Title: csnk-1 Casein kinase I gamma, Caenorhabditis elegans

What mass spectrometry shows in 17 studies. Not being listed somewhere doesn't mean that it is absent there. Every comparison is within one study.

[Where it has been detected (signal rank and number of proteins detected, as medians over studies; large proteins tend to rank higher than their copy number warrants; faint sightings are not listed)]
* L4 larva [rank 1600 of 6000 (1 study)]
* young adult [rank 1600 of 5200 (2 studies, 1500 to 1700)]
* whole animal [rank 1900 of 5000 (3 studies, 1900 to 2400)]
* whole body [rank 2300 of 5200 (5 studies, 1600 to 2800)]
* whole organism [rank 2200 of 4100 (6 studies, 1800 to 3200)]
* gravid adult [rank 2000 of 3400 (1 study)]

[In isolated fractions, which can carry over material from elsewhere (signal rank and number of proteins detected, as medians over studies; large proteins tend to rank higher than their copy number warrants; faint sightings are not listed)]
* L4 larva, mitochondria [rank 800 of 5900 (1 study)]